CKI Beta-1,4-galactosyltransferase in Gallus gallus

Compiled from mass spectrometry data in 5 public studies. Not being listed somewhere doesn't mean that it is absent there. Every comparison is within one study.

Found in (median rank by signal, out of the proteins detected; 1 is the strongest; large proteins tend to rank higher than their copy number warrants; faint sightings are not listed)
  bursa of Fabricius (Gallus gallus with Reticuloendotheliosis virus) [#3100 of 5600 (1 study)]
  DT40 cells [#3300 of 6100 (1 study)]
  liver [#3600 of 5300 (1 study)]
  midbrain [#3800 of 5800 (1 study)]

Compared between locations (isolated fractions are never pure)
  migrasomes (collagen) vs cell body [Gallus gallus embryo cells]: 2.9x higher (n=3)
  migrasomes (trypsin) vs cell body [Gallus gallus embryo cells]: 2.5x higher (n=2)